Title: HGO1 Homogentisate 1,2-dioxygenase, Glycine max

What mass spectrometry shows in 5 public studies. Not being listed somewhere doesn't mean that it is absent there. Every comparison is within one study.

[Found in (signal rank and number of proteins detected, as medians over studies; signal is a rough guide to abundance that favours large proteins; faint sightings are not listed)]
• seed | #540 of 3500 (1 study)
• alternative protein food | #820 of 4300 (1 study)
• miso (microbial community with Glycine max) | #720 of 1200 (1 study)
• tofu | #820 of 1300 (1 study)
• root | #3200 of 5500 (1 study)
• leaf | #4600 of 7200 (1 study)